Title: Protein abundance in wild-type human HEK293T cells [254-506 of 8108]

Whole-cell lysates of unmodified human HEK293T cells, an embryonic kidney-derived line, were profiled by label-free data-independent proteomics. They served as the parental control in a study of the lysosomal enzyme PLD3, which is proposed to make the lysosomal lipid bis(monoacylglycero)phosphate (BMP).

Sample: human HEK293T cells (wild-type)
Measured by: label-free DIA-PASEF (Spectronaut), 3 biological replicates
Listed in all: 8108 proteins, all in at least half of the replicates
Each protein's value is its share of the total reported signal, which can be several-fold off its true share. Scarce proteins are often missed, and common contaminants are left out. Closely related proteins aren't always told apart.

rank,symbol,accession,protein,amount (ppm)
254,FMC1,Q96HJ9,Protein FMC1 homolog,730
255,EPRS1,P07814,Bifunctional glutamate/proline--tRNA ligase,730
256,YWHAH,Q04917,14-3-3 protein eta,730
257,TUBB2A,Q13885,Tubulin beta-2A chain,720
258,YWHAB,P31946,14-3-3 protein beta/alpha,720
259,GRPEL1,Q9HAV7,"GrpE protein homolog 1, mitochondrial",720
260,PPM1G,O15355,Protein phosphatase 1G,720
261,ASNS,P08243,Asparagine synthetase [glutamine-hydrolyzing],720
262,FARSA,Q9Y285,Phenylalanine--tRNA ligase alpha subunit,710
263,RPL18,Q07020,Large ribosomal subunit protein eL18,710
264,PSMD3,O43242,26S proteasome non-ATPase regulatory subunit 3,710
265,DDX21,Q9NR30,Nucleolar RNA helicase 2,710
266,RPL27,P61353,Large ribosomal subunit protein eL27,710
267,PDIA4,P13667,Protein disulfide-isomerase A4,700
268,ARF1,P84077,ADP-ribosylation factor 1,700
269,HADHA,P40939,"Trifunctional enzyme subunit alpha, mitochondrial",700
270,MYBBP1A,Q9BQG0,Myb-binding protein 1A,700
271,TARS1,P26639,"Threonine--tRNA ligase 1, cytoplasmic",700
272,SNRPE,P62304,Small nuclear ribonucleoprotein E,700
273,HSP90AA4P,Q58FG1,Putative heat shock protein HSP 90-alpha A4,700
274,H2BC12,O60814,Histone H2B type 1-K,690
275,DYNC1H1,Q14204,Cytoplasmic dynein 1 heavy chain 1,690
276,SEPTIN2,Q15019,Septin-2,690
277,P4HB,P07237,Protein disulfide-isomerase,690
278,MAP4,A0A804HKE7,Microtubule-associated protein,690
279,STRAP,Q9Y3F4,Serine-threonine kinase receptor-associated protein,690
280,RPS23,P62266,Small ribosomal subunit protein uS12,690
281,HSP90AB4P,Q58FF6,Putative heat shock protein HSP 90-beta 4,690
282,MTAP,Q13126,S-methyl-5'-thioadenosine phosphorylase,680
283,IGF2BP3,O00425,Insulin-like growth factor 2 mRNA-binding protein 3,680
284,EIF1,P41567,Eukaryotic translation initiation factor 1,680
285,SHMT2,P34897,"Serine hydroxymethyltransferase, mitochondrial",670
286,DDX1,Q92499,ATP-dependent RNA helicase DDX1,670
287,MATR3,P43243,Matrin-3,670
288,PDCD5,O14737,Programmed cell death protein 5,670
289,NUDC,Q9Y266,Nuclear migration protein nudC,670
290,SNRNP70,P08621,U1 small nuclear ribonucleoprotein 70 kDa,670
291,CKMT1A,P12532,"Creatine kinase U-type, mitochondrial",670
292,MAPRE1,Q15691,Microtubule-associated protein RP/EB family member 1,670
293,RBBP7,Q16576,Histone-binding protein RBBP7,670
294,PDCD6IP,Q8WUM4,Programmed cell death 6-interacting protein,660
295,EIF4H,Q15056,Eukaryotic translation initiation factor 4H,660
296,TNPO1,Q92973,Transportin-1,660
297,DARS1,P14868,"Aspartate--tRNA ligase, cytoplasmic",660
298,YWHAG,P61981,14-3-3 protein gamma,660
299,DUT,P33316,"Deoxyuridine 5'-triphosphate nucleotidohydrolase, mitochondrial",660
300,RPL10A,P62906,Large ribosomal subunit protein uL1,660
301,HSD17B10,Q99714,3-hydroxyacyl-CoA dehydrogenase type-2,660
302,PSMD12,O00232,26S proteasome non-ATPase regulatory subunit 12,660
303,TAF15,Q92804,TATA-binding protein-associated factor 2N,650
304,RCC1,P18754,Regulator of chromosome condensation,650
305,H3C1,P68431,Histone H3.1,650
306,TUBA4A,P68366,Tubulin alpha-4A chain,650
307,BANF1,O75531,Barrier-to-autointegration factor,650
308,SUPT16H,Q9Y5B9,FACT complex subunit SPT16,650
309,RPS28,P62857,Small ribosomal subunit protein eS28,650
310,GSTM3,P21266,Glutathione S-transferase Mu 3,650
311,CALR,P27797,Calreticulin,640
312,PSMC2,P35998,26S proteasome regulatory subunit 7,640
313,NANS,Q9NR45,N-acetylneuraminate-9-phosphate synthase,640
314,AIFM1,O95831,"Apoptosis-inducing factor 1, mitochondrial",640
315,SF3B2,Q13435,Splicing factor 3B subunit 2,630
316,EFTUD2,Q15029,116 kDa U5 small nuclear ribonucleoprotein component,630
317,SF3B3,Q15393,Splicing factor 3B subunit 3,630
318,MCM7,P33993,DNA replication licensing factor MCM7,630
319,PSMC6,P62333,26S proteasome regulatory subunit 10B,630
320,VCL,P18206,Vinculin,630
321,AK2,P54819,"Adenylate kinase 2, mitochondrial",630
322,LUC7L3,O95232,Luc7-like protein 3,630
323,RUVBL2,Q9Y230,RuvB-like 2,620
324,PSME1,Q06323,Proteasome activator complex subunit 1,620
325,CBR1,P16152,Carbonyl reductase [NADPH] 1,620
326,SLC1A5,Q15758,Neutral amino acid transporter B(0),620
327,IARS1,P41252,"Isoleucine--tRNA ligase, cytoplasmic",620
328,DAZAP1,Q96EP5,DAZ-associated protein 1,620
329,SRSF9,Q13242,Serine/arginine-rich splicing factor 9,620
330,RPL27A,P46776,Large ribosomal subunit protein uL15,620
331,MYH9,P35579,Myosin-9,610
332,H3BNC9,H3BNC9,40S ribosomal protein S17,610
333,PYGB,P11216,"Glycogen phosphorylase, brain form",610
334,CSE1L,P55060,Exportin-2,610
335,NUP93,Q8N1F7,Nuclear pore complex protein Nup93,610
336,DLAT,P10515,"Dihydrolipoyllysine-residue acetyltransferase component of pyruvate dehydrogenase complex, mitochondrial",600
337,HSPE1-MOB4,S4R3N1,"10 kDa heat shock protein, mitochondrial",600
338,SRM,P19623,Spermidine synthase,600
339,IPO9,Q96P70,Importin-9,600
340,ACTBL2,Q562R1,Beta-actin-like protein 2,600
341,PNP,P00491,Purine nucleoside phosphorylase,590
342,RPS15A,P62244,Small ribosomal subunit protein uS8,590
343,ANXA2,P07355,Annexin A2,590
344,ACTN4,O43707,Alpha-actinin-4,590
345,PDHB,P11177,"Pyruvate dehydrogenase E1 component subunit beta, mitochondrial",590
346,OAT,P04181,"Ornithine aminotransferase, mitochondrial",590
347,RPS20,P60866,Small ribosomal subunit protein uS10,590
348,MYH10,P35580,Myosin-10,590
349,COPZ1,P61923,Coatomer subunit zeta-1,590
350,VARS1,P26640,Valine--tRNA ligase,590
351,SEPTIN7,Q16181,Septin-7,590
352,PSPC1,Q8WXF1,Paraspeckle component 1,590
353,RPA1,P27694,Replication protein A 70 kDa DNA-binding subunit,590
354,PSMD6,Q15008,26S proteasome non-ATPase regulatory subunit 6,590
355,AKR1B1,P15121,Aldo-keto reductase family 1 member B1,580
356,HMGB3,O15347,High mobility group protein B3,580
357,DCTN2,Q13561,Dynactin subunit 2,580
358,ESD,P10768,S-formylglutathione hydrolase,580
359,EWSR1,Q01844,RNA-binding protein EWS,580
360,ECHS1,P30084,"Enoyl-CoA hydratase, mitochondrial",580
361,RSL1D1,O76021,Ribosomal L1 domain-containing protein 1,580
362,USP5,P45974,Ubiquitin carboxyl-terminal hydrolase 5,570
363,PGD,P52209,"6-phosphogluconate dehydrogenase, decarboxylating",570
364,PCMT1,P22061,Protein-L-isoaspartate(D-aspartate) O-methyltransferase,570
365,NME1,P15531,Nucleoside diphosphate kinase A,570
366,IPO7,O95373,Importin-7,570
367,NAP1L4,Q99733,Nucleosome assembly protein 1-like 4,560
368,PSMB3,P49720,Proteasome subunit beta type-3,560
369,SRSF10,O75494,Serine/arginine-rich splicing factor 10,560
370,NUDT21,O43809,Cleavage and polyadenylation specificity factor subunit 5,560
371,SNRNP200,O75643,U5 small nuclear ribonucleoprotein 200 kDa helicase,560
372,PSME3,P61289,Proteasome activator complex subunit 3,560
373,PSAP,P07602,Prosaposin,560
374,ARPC4,P59998,Actin-related protein 2/3 complex subunit 4,560
375,NMT1,P30419,Glycylpeptide N-tetradecanoyltransferase 1,550
376,UBE2N,P61088,Ubiquitin-conjugating enzyme E2 N,550
377,EEF1B2,P24534,Elongation factor 1-beta,550
378,ACTR1A,P61163,Alpha-centractin,550
379,HSPH1,Q92598,Heat shock protein 105 kDa,550
380,FKBP4,Q02790,Peptidyl-prolyl cis-trans isomerase FKBP4,550
381,PRPSAP2,O60256,Phosphoribosyl pyrophosphate synthase-associated protein 2,550
382,RPRD1B,Q9NQG5,Regulation of nuclear pre-mRNA domain-containing protein 1B,550
383,APEX1,P27695,DNA repair nuclease/redox regulator APEX1,540
384,SRSF3,P84103,Serine/arginine-rich splicing factor 3,540
385,DRG1,Q9Y295,Developmentally-regulated GTP-binding protein 1,540
386,HDLBP,A0A024R4E5,High density lipoprotein binding protein,540
387,TXNDC17,Q9BRA2,Thioredoxin domain-containing protein 17,540
388,GCN1,Q92616,Stalled ribosome sensor GCN1,540
389,FARSB,Q9BR63,Phenylalanine--tRNA ligase beta subunit,540
390,RPS6,P62753,Small ribosomal subunit protein eS6,540
391,ATP5F1C,P36542,"ATP synthase F(1) complex subunit gamma, mitochondrial",530
392,ALYREF,E9PB61,Aly/REF export factor,530
393,FSCN1,Q16658,Fascin,530
394,HNRNPA0,Q13151,Heterogeneous nuclear ribonucleoprotein A0,530
395,DBN1,Q16643,Drebrin,530
396,EIF3L,Q9Y262,Eukaryotic translation initiation factor 3 subunit L,520
397,I1SRC5,I1SRC5,UBE2L3/KRAS fusion protein,520
398,OTUB1,Q96FW1,Ubiquitin thioesterase OTUB1,520
399,SND1,Q7KZF4,Staphylococcal nuclease domain-containing protein 1,520
400,EZR,P15311,Ezrin,520
401,FUBP1,Q96AE4,Far upstream element-binding protein 1,520
402,TRA2B,P62995,Transformer-2 protein homolog beta,520
403,EEF1E1,O43324,Eukaryotic translation elongation factor 1 epsilon-1,520
404,DCTPP1,Q9H773,dCTP pyrophosphatase 1,520
405,MYL6B,P14649,Myosin light chain 6B,520
406,MAGOHB,Q96A72,Protein mago nashi homolog 2,510
407,CLIC4,Q9Y696,Chloride intracellular channel protein 4,510
408,CUL4B,Q13620,Cullin-4B,510
409,EIF3B,P55884,Eukaryotic translation initiation factor 3 subunit B,510
410,K7ELL7,K7ELL7,Glucosidase 2 subunit beta,510
411,HDGF,P51858,Hepatoma-derived growth factor,510
412,COPB1,P53618,Coatomer subunit beta,510
413,PYCR1,P32322,"Pyrroline-5-carboxylate reductase 1, mitochondrial",510
414,PSMA4,P25789,Proteasome subunit alpha type-4,510
415,PSMA6,P60900,Proteasome subunit alpha type-6,510
416,COPS3,Q9UNS2,COP9 signalosome complex subunit 3,500
417,BUB3,O43684,Mitotic checkpoint protein BUB3,500
418,PSMA2,P25787,Proteasome subunit alpha type-2,500
419,BRIX1,Q8TDN6,Ribosome biogenesis protein BRX1 homolog,500
420,RPL10,P27635,Large ribosomal subunit protein uL16,500
421,PPP1CA,P62136,Serine/threonine-protein phosphatase PP1-alpha catalytic subunit,500
422,SF1,Q15637,Splicing factor 1,500
423,CSDE1,O75534,Cold shock domain-containing protein E1,500
424,NASP,P49321,Nuclear autoantigenic sperm protein,500
425,SRRM2,Q9UQ35,Serine/arginine repetitive matrix protein 2,500
426,EIF4G2,P78344,Eukaryotic translation initiation factor 4 gamma 2,500
427,ADSL,P30566,Adenylosuccinate lyase,500
428,VAT1,Q99536,Synaptic vesicle membrane protein VAT-1 homolog,500
429,PSMA7,O14818,Proteasome subunit alpha type-7,490
430,ABCE1,P61221,ATP-binding cassette sub-family E member 1,490
431,PHPT1,Q9NRX4,14 kDa phosphohistidine phosphatase,490
432,ACTA2,P62736,"Actin, aortic smooth muscle",490
433,CMPK1,P30085,UMP-CMP kinase,490
434,UBE2M,P61081,NEDD8-conjugating enzyme Ubc12,490
435,B3KNI8,B3KNI8,"cDNA FLJ14670 fis, clone NT2RP2003272, highly similar to Ubiquilin-1",490
436,UBE2I,P63279,SUMO-conjugating enzyme UBC9,490
437,RCC2,Q9P258,Protein RCC2,490
438,MAPK1IP1L,Q8NDC0,MAPK-interacting and spindle-stabilizing protein-like,490
439,LSM2,Q9Y333,U6 snRNA-associated Sm-like protein LSm2,490
440,YBX3,P16989,Y-box-binding protein 3,490
441,FKBP10,Q96AY3,Peptidyl-prolyl cis-trans isomerase FKBP10,490
442,PHB2,Q99623,Prohibitin-2,490
443,NOP2,P46087,28S rRNA (cytosine(4447)-C(5))-methyltransferase,490
444,NAXE,Q8NCW5,NAD(P)H-hydrate epimerase,490
445,HNRNPUL1,Q9BUJ2,Heterogeneous nuclear ribonucleoprotein U-like protein 1,490
446,NSUN2,Q08J23,RNA cytosine C(5)-methyltransferase NSUN2,490
447,PSAT1,Q9Y617,Phosphoserine aminotransferase,490
448,HNRNPUL2,Q1KMD3,Heterogeneous nuclear ribonucleoprotein U-like protein 2,490
449,RPS3A,P61247,Small ribosomal subunit protein eS1,480
450,PRPF8,Q6P2Q9,Pre-mRNA-processing-splicing factor 8,480
451,ATP1A1,P05023,Sodium/potassium-transporting ATPase subunit alpha-1,480
452,TIMM44,O43615,Mitochondrial import inner membrane translocase subunit TIM44,480
453,LSM5,Q9Y4Y9,U6 snRNA-associated Sm-like protein LSm5,480
454,ACO2,Q99798,"Aconitate hydratase, mitochondrial",480
455,GOT1,P17174,"Aspartate aminotransferase, cytoplasmic",480
456,QARS1,P47897,Glutamine--tRNA ligase,480
457,SNRPA1,P09661,U2 small nuclear ribonucleoprotein A',470
458,MARS1,P56192,"Methionine--tRNA ligase, cytoplasmic",470
459,CACYBP,Q9HB71,Calcyclin-binding protein,470
460,ACP1,P24666,Low molecular weight phosphotyrosine protein phosphatase,470
461,OLA1,Q9NTK5,Obg-like ATPase 1,470
462,RPL21,P46778,Large ribosomal subunit protein eL21,470
463,TOMM22,Q9NS69,Mitochondrial import receptor subunit TOM22 homolog,470
464,SNRPG,P62308,Small nuclear ribonucleoprotein G,470
465,RPL13,P26373,Large ribosomal subunit protein eL13,470
466,RAD23B,P54727,UV excision repair protein RAD23 homolog B,470
467,MARCKSL1,P49006,MARCKS-related protein,470
468,CANX,P27824,Calnexin,460
469,PSMC4,P43686,26S proteasome regulatory subunit 6B,460
470,HYOU1,Q9Y4L1,Hypoxia up-regulated protein 1,460
471,CRKL,P46109,Crk-like protein,460
472,GMPS,P49915,GMP synthase [glutamine-hydrolyzing],460
473,GLRX3,O76003,Glutaredoxin-3,460
474,ILF2,Q12905,Interleukin enhancer-binding factor 2,450
475,RAB7A,P51149,Ras-related protein Rab-7a,450
476,HSP90B1,P14625,Endoplasmin,450
477,GARS1,P41250,Glycine--tRNA ligase,450
478,ARCN1,P48444,Coatomer subunit delta,450
479,CDK2,P24941,Cyclin-dependent kinase 2,450
480,MTREX,P42285,Exosome RNA helicase MTR4,450
481,RPS11,P62280,Small ribosomal subunit protein uS17,450
482,NDUFV2,P19404,"NADH dehydrogenase [ubiquinone] flavoprotein 2, mitochondrial",450
483,SRSF4,Q08170,Serine/arginine-rich splicing factor 4,450
484,NDUFAB1,O14561,"Acyl carrier protein, mitochondrial",450
485,RDX,P35241,Radixin,450
486,CSTF2,P33240,Cleavage stimulation factor subunit 2,450
487,AKR1A1,P14550,Aldo-keto reductase family 1 member A1,440
488,HNRNPH3,P31942,Heterogeneous nuclear ribonucleoprotein H3,440
489,CDC37,Q16543,Hsp90 co-chaperone Cdc37,440
490,ALDH18A1,P54886,Delta-1-pyrroline-5-carboxylate synthase,440
491,MCM2,P49736,DNA replication licensing factor MCM2,440
492,API5,Q9BZZ5,Apoptosis inhibitor 5,440
493,KCTD12,Q96CX2,BTB/POZ domain-containing protein KCTD12,440
494,RAB1A,P62820,Ras-related protein Rab-1A,440
495,DARS2,Q6PI48,"Aspartate--tRNA ligase, mitochondrial",440
496,SRPK1,Q96SB4,SRSF protein kinase 1,430
497,CBX5,P45973,Chromobox protein homolog 5,430
498,EEF1A2,Q05639,Elongation factor 1-alpha 2,430
499,ISYNA1,Q9NPH2,Inositol-3-phosphate synthase 1,430
500,PSMC5,P62195,26S proteasome regulatory subunit 8,420
501,RPL8,P62917,Large ribosomal subunit protein uL2,420
502,MCM6,Q14566,DNA replication licensing factor MCM6,420
503,TPR,P12270,Nucleoprotein TPR,420
504,EIF6,P56537,Eukaryotic translation initiation factor 6,420
505,SLC3A2,P08195,Amino acid transporter heavy chain SLC3A2,420
506,MAT2A,P31153,S-adenosylmethionine synthase isoform type-2,420